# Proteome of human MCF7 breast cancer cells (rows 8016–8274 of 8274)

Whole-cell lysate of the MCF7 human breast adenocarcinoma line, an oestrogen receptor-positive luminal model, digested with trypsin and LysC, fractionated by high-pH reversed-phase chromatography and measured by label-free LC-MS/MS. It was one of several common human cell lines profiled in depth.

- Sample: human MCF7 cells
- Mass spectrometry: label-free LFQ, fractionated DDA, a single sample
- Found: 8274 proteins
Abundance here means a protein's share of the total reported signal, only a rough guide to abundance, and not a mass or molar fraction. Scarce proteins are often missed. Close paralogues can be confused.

- Metal regulatory transcription factor 1 (MTF1) | 0.54 ppm
- Protein Shroom1 (SHROOM1) | 0.54 ppm
- Mitogen-activated protein kinase kinase kinase 1 (MAP3K1) | 0.53 ppm
- HLA class I histocompatibility antigen, alpha chain F (HLA-F) | 0.53 ppm
- SLIT and NTRK-like protein 6 (SLITRK6) | 0.53 ppm
- Proline-rich protein 5 (PRR5) | 0.53 ppm
- Non-lysosomal glucosylceramidase (GBA2) | 0.53 ppm
- Pleckstrin homology-like domain family A member 3 (PHLDA3) | 0.53 ppm
- Atypical chemokine receptor 3 (ACKR3) | 0.53 ppm
- Ubiquitin-conjugating enzyme E2 W (UBE2W) | 0.53 ppm
- Frizzled-3 (FZD3) | 0.52 ppm
- GATOR1 complex protein NPRL2 (NPRL2) | 0.52 ppm
- Complexin-1 (CPLX1) | 0.52 ppm
- Desmoglein-1 (DSG1) | 0.52 ppm
- POC1 centriolar protein homolog B (POC1B) | 0.52 ppm
- Uroplakin-2 (UPK2) | 0.52 ppm
- Epididymis-specific alpha-mannosidase (MAN2B2) | 0.52 ppm
- Leucine-rich repeat transmembrane protein FLRT3 (FLRT3) | 0.51 ppm
- Zinc finger protein GLI4 (GLI4) | 0.51 ppm
- Cyclin-dependent kinase 10 (CDK10) | 0.51 ppm
- Zinc finger FYVE domain-containing protein 9 (ZFYVE9) | 0.51 ppm
- Tumor necrosis factor alpha-induced protein 8-like protein 1 (TNFAIP8L1) | 0.51 ppm
- Pannexin-1 (PANX1) | 0.51 ppm
- FIGNL1-interacting regulator of recombination and mitosis (FIRRM) | 0.5 ppm
- Interleukin-10 receptor subunit beta (IL10RB) | 0.5 ppm
- ADP-ribosylation factor-like protein 5B (ARL5B) | 0.5 ppm
- Oxidative stress-responsive serine-rich protein 1 (OSER1) | 0.5 ppm
- Zinc finger protein 580 (ZNF580) | 0.5 ppm
- CCN family member 5 (CCN5) | 0.5 ppm
- Zinc finger protein 417 (ZNF417) | 0.5 ppm
- Nuclear receptor-interacting protein 1 (NRIP1) | 0.5 ppm
- Cysteine--tRNA ligase, cytoplasmic (CARS1) | 0.5 ppm
- Ras-related and estrogen-regulated growth inhibitor (RERG) | 0.49 ppm
- Cell growth regulator with RING finger domain protein 1 (CGRRF1) | 0.49 ppm
- Rho GTPase-activating protein 19 (ARHGAP19) | 0.49 ppm
- Delta and Notch-like epidermal growth factor-related receptor (DNER) | 0.49 ppm
- DNA repair protein RAD51 homolog 4 (RAD51D) | 0.49 ppm
- Auxilin (DNAJC6) | 0.49 ppm
- AT-rich interactive domain-containing protein 5B (ARID5B) | 0.49 ppm
- Two pore channel protein 2 (TPCN2) | 0.49 ppm
- Ubiquitin carboxyl-terminal hydrolase 53 (USP53) | 0.49 ppm
- Dynein light chain Tctex-type protein 2B (DYNLT2B) | 0.49 ppm
- Cyclic AMP-dependent transcription factor ATF-6 beta (ATF6B) | 0.49 ppm
- Protein AMN1 homolog (AMN1) | 0.48 ppm
- Beta-1,3-N-acetylglucosaminyltransferase radical fringe (RFNG) | 0.48 ppm
- Selenocysteine insertion sequence-binding protein 2-like (SECISBP2L) | 0.48 ppm
- Jun dimerization protein 2 (JDP2) | 0.48 ppm
- A disintegrin and metalloproteinase with thrombospondin motifs 19 (ADAMTS19) | 0.48 ppm
- Pleckstrin homology domain-containing family A member 3 (PLEKHA3) | 0.48 ppm
- 5'-AMP-activated protein kinase catalytic subunit alpha-2 (PRKAA2) | 0.48 ppm
- Dematin (DMTN) | 0.48 ppm
- TBC1 domain family member 12 (TBC1D12) | 0.48 ppm
- Sorting nexin-19 (SNX19) | 0.48 ppm
- Son of sevenless homolog 2 (SOS2) | 0.48 ppm
- Tectonic-like complex member MKS1 (MKS1) | 0.47 ppm
- Transmembrane and coiled-coil domain-containing protein 3 (TMCO3) | 0.47 ppm
- X-linked retinitis pigmentosa GTPase regulator (RPGR) | 0.47 ppm
- 2-oxoglutarate and iron-dependent oxygenase JMJD4 (JMJD4) | 0.47 ppm
- Fanconi anemia group F protein (FANCF) | 0.47 ppm
- Synaptic plasticity regulator PANTS (C22orf39) | 0.46 ppm
- Zinc finger protein 121 (ZNF121) | 0.46 ppm
- Carbohydrate sulfotransferase 11 (CHST11) | 0.46 ppm
- Ras association domain-containing protein 1 (RASSF1) | 0.46 ppm
- Ras-associating and dilute domain-containing protein (RADIL) | 0.46 ppm
- Dual specificity protein phosphatase 14 (DUSP14) | 0.46 ppm
- CTD small phosphatase-like protein (CTDSPL) | 0.46 ppm
- Dedicator of cytokinesis protein 8 (DOCK8) | 0.46 ppm
- TATA box-binding protein-associated factor RNA polymerase I subunit A (TAF1A) | 0.46 ppm
- ABI gene family member 3 (ABI3) | 0.46 ppm
- Ras-related protein Rab-36 (RAB36) | 0.45 ppm
- DNA repair and recombination protein RAD54-like (RAD54L) | 0.45 ppm
- Protein-tyrosine kinase 6 (PTK6) | 0.45 ppm
- Ankyrin repeat domain-containing protein 13D (ANKRD13D) | 0.45 ppm
- Polyamine-transporting ATPase 13A2 (ATP13A2) | 0.45 ppm
- Calcium/calmodulin-dependent protein kinase II inhibitor 1 (CAMK2N1) | 0.45 ppm
- TLC domain-containing protein 4 (TLCD4) | 0.44 ppm
- Ankyrin repeat domain-containing protein 10 (ANKRD10) | 0.44 ppm
- Palmitoyltransferase ZDHHC21 (ZDHHC21) | 0.44 ppm
- Serine/threonine-protein kinase D3 (PRKD3) | 0.44 ppm
- Arf-GAP with coiled-coil, ANK repeat and PH domain-containing protein 3 (ACAP3) | 0.44 ppm
- Protein Tob2 (TOB2) | 0.44 ppm
- SUN domain-containing ossification factor (SUCO) | 0.44 ppm
- Mitochondrial dynamics protein MID49 (MIEF2) | 0.44 ppm
- Forkhead box protein M1 (FOXM1) | 0.43 ppm
- Rho guanine nucleotide exchange factor 39 (ARHGEF39) | 0.43 ppm
- E3 ubiquitin-protein ligase rififylin (RFFL) | 0.43 ppm
- CCN family member 1 (CCN1) | 0.43 ppm
- 1-phosphatidylinositol 4,5-bisphosphate phosphodiesterase delta-1 (PLCD1) | 0.43 ppm
- Heparanase (HPSE) | 0.43 ppm
- SH2B adapter protein 2 (SH2B2) | 0.43 ppm
- SHANK2 | 0.43 ppm
- Pleckstrin homology domain-containing family A member 1 (PLEKHA1) | 0.43 ppm
- Polycomb group RING finger protein 5 (PCGF5) | 0.43 ppm
- Receptor-type tyrosine-protein phosphatase U (PTPRU) | 0.42 ppm
- Shugoshin 2 (SGO2) | 0.42 ppm
- Cysteine-rich protein 2-binding protein (KAT14) | 0.42 ppm
- 1-phosphatidylinositol 3-phosphate 5-kinase (PIKFYVE) | 0.42 ppm
- Ubiquitin carboxyl-terminal hydrolase 43 (USP43) | 0.42 ppm
- Zinc finger and BTB domain-containing protein 5 (ZBTB5) | 0.42 ppm
- cDNA FLJ50940, highly similar to PHD finger protein 6 (B4E138) | 0.42 ppm
- DnaJ homolog subfamily C member 24 (DNAJC24) | 0.42 ppm
- Selenoprotein N (SELENON) | 0.42 ppm
- RBPJ-interacting and tubulin-associated protein 1 (RITA1) | 0.41 ppm
- Atlastin-1 (ATL1) | 0.41 ppm
- TPA-induced transmembrane protein (TTMP) | 0.41 ppm
- Protein ABHD13 (ABHD13) | 0.41 ppm
- Pleckstrin homology domain-containing family A member 8 (PLEKHA8) | 0.41 ppm
- Cingulin-like protein 1 (CGNL1) | 0.41 ppm
- TBC1 domain family member 31 (TBC1D31) | 0.41 ppm
- Plexin domain-containing protein 2 (PLXDC2) | 0.4 ppm
- Ubl carboxyl-terminal hydrolase 18 (USP18) | 0.4 ppm
- Copine-2 (CPNE2) | 0.4 ppm
- Dihydropyrimidinase-related protein 4 (DPYSL4) | 0.4 ppm
- Protein Abitram (ABITRAM) | 0.4 ppm
- Mitochondrial inner membrane protease subunit 1 (IMMP1L) | 0.4 ppm
- Mitogen-activated protein kinase 12 (MAPK12) | 0.39 ppm
- Josephin-1 (JOSD1) | 0.39 ppm
- Zinc finger protein 263 (ZNF263) | 0.38 ppm
- Guanine nucleotide-binding protein G(i) subunit alpha-1 (GNAI1) | 0.38 ppm
- Alpha-N-acetylgalactosaminide alpha-2,6-sialyltransferase 2 (ST6GALNAC2) | 0.38 ppm
- Diacylglycerol kinase theta (DGKQ) | 0.38 ppm
- Chloride channel protein 2 (CLCN2) | 0.38 ppm
- Rho GTPase-activating protein 44 (ARHGAP44) | 0.38 ppm
- E3 ubiquitin-protein ligase TRIM13 (TRIM13) | 0.38 ppm
- WASP homolog-associated protein with actin, membranes and microtubules (WHAMM) | 0.38 ppm
- Mineralization regulator ANKH (ANKH) | 0.38 ppm
- Glutamate receptor-interacting protein 1 (GRIP1) | 0.38 ppm
- Multivesicular body subunit 12B (MVB12B) | 0.37 ppm
- Zinc finger protein 696 (ZNF696) | 0.37 ppm
- Receptor-interacting serine/threonine-protein kinase 4 (RIPK4) | 0.37 ppm
- Chondroitin sulfate N-acetylgalactosaminyltransferase 2 (CSGALNACT2) | 0.37 ppm
- Cyclic AMP-responsive element-binding protein 3-like protein 2 (CREB3L2) | 0.37 ppm
- Trichoplein keratin filament-binding protein (TCHP) | 0.37 ppm
- RANBP2-like and GRIP domain-containing protein 8 (RGPD8) | 0.36 ppm
- Pantothenate kinase 1 (PANK1) | 0.36 ppm
- Pleckstrin homology domain-containing family J member 1 (PLEKHJ1) | 0.36 ppm
- N-alpha-acetyltransferase 60 (NAA60) | 0.36 ppm
- Alsin (ALS2) | 0.36 ppm
- Nucleus accumbens-associated protein 2 (NACC2) | 0.36 ppm
- Protein HEG homolog 1 (HEG1) | 0.35 ppm
- Latent-transforming growth factor beta-binding protein 1 (LTBP1) | 0.35 ppm
- Proline dehydrogenase 1, mitochondrial (PRODH) | 0.35 ppm
- Large ribosomal subunit protein mL52 (MRPL52) | 0.35 ppm
- [Pyruvate dehydrogenase [acetyl-transferring]]-phosphatase 2, mitochondrial (PDP2) | 0.35 ppm
- Zinc finger protein 160 (ZNF160) | 0.35 ppm
- Zinc finger protein 747 (ZNF747) | 0.35 ppm
- Leucine-rich repeat-containing protein 14 (LRRC14) | 0.35 ppm
- Zinc finger protein 462 (ZNF462) | 0.34 ppm
- F-box/LRR-repeat protein 3 (FBXL3) | 0.34 ppm
- Polypeptide N-acetylgalactosaminyltransferase 4 (GALNT4) | 0.34 ppm
- DNA repair protein RAD52 homolog (RAD52) | 0.34 ppm
- Protein AF-17 (MLLT6) | 0.34 ppm
- Serine/threonine-protein kinase/endoribonuclease IRE1 (ERN1) | 0.34 ppm
- Guanine nucleotide exchange protein SMCR8 (SMCR8) | 0.34 ppm
- Protein FAM171A2 (FAM171A2) | 0.34 ppm
- INO80 complex subunit D (INO80D) | 0.34 ppm
- Volume-regulated anion channel subunit LRRC8C (LRRC8C) | 0.33 ppm
- Zinc finger protein 34 (ZNF34) | 0.33 ppm
- Transcription factor IIIB 50 kDa subunit (BRF2) | 0.33 ppm
- Macrophage-stimulating protein receptor (MST1R) | 0.33 ppm
- Run domain Beclin-1-interacting and cysteine-rich domain-containing protein (RUBCN) | 0.32 ppm
- tRNA pseudouridine(38/39) synthase (PUS3) | 0.32 ppm
- Lysine-specific demethylase 6B (KDM6B) | 0.32 ppm
- N6-Methyl-AMP deaminase (MAPDA) | 0.32 ppm
- Zinc finger protein Helios (IKZF2) | 0.32 ppm
- Arylsulfatase K (ARSK) | 0.32 ppm
- E3 ubiquitin-protein ligase RNF26 (RNF26) | 0.32 ppm
- Cell division cycle-associated 7-like protein (CDCA7L) | 0.32 ppm
- Protein ELFN1 (ELFN1) | 0.31 ppm
- Potassium/sodium hyperpolarization-activated cyclic nucleotide-gated channel 2 (HCN2) | 0.31 ppm
- Zinc finger protein 189 (ZNF189) | 0.31 ppm
- Transcription initiation factor TFIID subunit 13 (TAF13) | 0.31 ppm
- SMC5-SMC6 complex localization factor protein 1 (SLF1) | 0.31 ppm
- Ski-like protein (SKIL) | 0.31 ppm
- tRNA (guanosine(18)-2'-O)-methyltransferase TARBP1 (TARBP1) | 0.31 ppm
- Nucleotide sugar transporter SLC35D2 (SLC35D2) | 0.31 ppm
- Protein adenylyltransferase FICD (FICD) | 0.31 ppm
- Rho GTPase-activating protein SYDE1 (SYDE1) | 0.31 ppm
- Syntaxin-1A (STX1A) | 0.3 ppm
- ATP-binding cassette sub-family C member 10 (ABCC10) | 0.3 ppm
- cDNA FLJ78763 (A8K8Z0) | 0.3 ppm
- CBP80/20-dependent translation initiation factor (CTIF) | 0.3 ppm
- Protein moonraker (KIAA0753) | 0.3 ppm
- Cytoplasmic polyadenylation element-binding protein 4 (CPEB4) | 0.3 ppm
- Serine/threonine-protein kinase 17B (STK17B) | 0.3 ppm
- Macrophage immunometabolism regulator (MACIR) | 0.3 ppm
- Nuclear receptor coactivator 1 (NCOA1) | 0.29 ppm
- Germ cell-less protein-like 1 (GMCL1) | 0.29 ppm
- FXYD domain-containing ion transport regulator 6 (FXYD6) | 0.29 ppm
- PHD finger protein 20 (PHF20) | 0.28 ppm
- Granule associated Rac and RHOG effector protein 1 (GARRE1) | 0.28 ppm
- Zinc finger protein 445 (ZNF445) | 0.28 ppm
- Neurobeachin (NBEA) | 0.28 ppm
- Nuclear receptor coactivator 4 (NCOA4) | 0.28 ppm
- Zinc finger protein 407 (ZNF407) | 0.28 ppm
- MAP/microtubule affinity-regulating kinase 4 (MARK4) | 0.28 ppm
- Zinc finger and SCAN domain-containing protein 31 (ZSCAN31) | 0.28 ppm
- NDEL1 | 0.27 ppm
- N-lysine methyltransferase SETD6 (SETD6) | 0.27 ppm
- Syndecan-3 (SDC3) | 0.27 ppm
- Protein sidekick-1 (SDK1) | 0.27 ppm
- Kelch-like protein 25 (KLHL25) | 0.27 ppm
- Voltage-dependent calcium channel beta subunit-associated regulatory protein (CBARP) | 0.26 ppm
- Uncharacterized protein C2orf74 (C2orf74) | 0.26 ppm
- Zinc finger protein ZFAT (ZFAT) | 0.26 ppm
- Interleukin-1 receptor accessory protein (IL1RAP) | 0.26 ppm
- Centrosomal protein CCDC61 (CCDC61) | 0.26 ppm
- Serine/threonine-protein kinase SIK2 (SIK2) | 0.26 ppm
- Beta-1,4-galactosyltransferase 2 (B4GALT2) | 0.25 ppm
- EF-hand calcium-binding domain-containing protein 4A (CRACR2B) | 0.25 ppm
- Protein phosphatase 1J (PPM1J) | 0.25 ppm
- Tetraspanin-33 (TSPAN33) | 0.25 ppm
- Ectonucleoside triphosphate diphosphohydrolase 7 (ENTPD7) | 0.25 ppm
- T-complex protein 11-like protein 2 (TCP11L2) | 0.25 ppm
- Tyrosine-protein kinase JAK2 (JAK2) | 0.24 ppm
- Ubiquitin carboxyl-terminal hydrolase MINDY-2 (MINDY2) | 0.24 ppm
- Rho guanine nucleotide exchange factor 3 (ARHGEF3) | 0.24 ppm
- Synaptotagmin-1 (SYT1) | 0.24 ppm
- Protein fantom (RPGRIP1L) | 0.24 ppm
- Centriole, cilia and spindle-associated protein (CCSAP) | 0.23 ppm
- Alpha-actinin-3 (ACTN3) | 0.23 ppm
- Nuclear factor of activated T-cells, cytoplasmic 4 (NFATC4) | 0.23 ppm
- Methyltransferase-like protein 25B (METTL25B) | 0.23 ppm
- Ankyrin repeat domain-containing protein 13C (ANKRD13C) | 0.23 ppm
- Ankyrin repeat domain-containing protein 13B (ANKRD13B) | 0.22 ppm
- Zinc finger and BTB domain-containing protein 41 (ZBTB41) | 0.22 ppm
- Transmembrane channel-like protein 7 (TMC7) | 0.22 ppm
- CST complex subunit TEN1 (TEN1) | 0.22 ppm
- Protein-tyrosine sulfotransferase 2 (TPST2) | 0.22 ppm
- F-box only protein 31 (FBXO31) | 0.22 ppm
- Synaptonemal complex protein 1 (SYCP1) | 0.21 ppm
- Cytochrome P450 4V2 (CYP4V2) | 0.21 ppm
- Structure-specific endonuclease subunit SLX1 (SLX1B) | 0.21 ppm
- Bifunctional heparan sulfate N-deacetylase/N-sulfotransferase 2 (NDST2) | 0.21 ppm
- Mitochondrial adenyl nucleotide antiporter SLC25A23 (SLC25A23) | 0.2 ppm
- 1-aminocyclopropane-1-carboxylate synthase-like protein 1 (ACCS) | 0.2 ppm
- Scavenger receptor class A member 3 (SCARA3) | 0.2 ppm
- Zinc finger BED domain-containing protein 3 (ZBED3) | 0.2 ppm
- Zinc finger protein 219 (ZNF219) | 0.2 ppm
- Lethal(3)malignant brain tumor-like protein 3 (L3MBTL3) | 0.19 ppm
- Peroxisomal N(1)-acetyl-spermine/spermidine oxidase (PAOX) | 0.19 ppm
- E3 ubiquitin-protein ligase RNF166 (RNF166) | 0.19 ppm
- Kinesin-like protein KIF1A (KIF1A) | 0.19 ppm
- F-box/LRR-repeat protein 16 (FBXL16) | 0.19 ppm
- Protein fem-1 homolog C (FEM1C) | 0.18 ppm
- Transmembrane and coiled-coil domain protein 3 (TMCC3) | 0.17 ppm
- SPRY domain-containing SOCS box protein 3 (SPSB3) | 0.17 ppm
- Zinc finger protein 584 (ZNF584) | 0.14 ppm
- Diacylglycerol kinase delta (DGKD) | 0.14 ppm
- Adenylate cyclase type 7 (ADCY7) | 0.14 ppm
- cDNA FLJ13982 fis, clone Y79AA1001711, highly similar to 60 kDa SS-A/Ro ribonucleoprotein (B3KN94) | 0.14 ppm
- DNA repair protein REV1 (REV1) | 0.13 ppm
- Zinc finger protein 567 (ZNF567) | 0.13 ppm
- Chondroitin sulfate synthase 3 (CHSY3) | 0.12 ppm
- Transcription initiation factor TFIID subunit 4B (TAF4B) | 0.12 ppm
- Cytochrome P450 2J2 (CYP2J2) | 0.11 ppm
- Oxysterol-binding protein-related protein 7 (OSBPL7) | 0.11 ppm
- Prostacyclin synthase (PTGIS) | 0.097 ppm
- V-set and immunoglobulin domain-containing protein 10-like (VSIG10L) | 0.072 ppm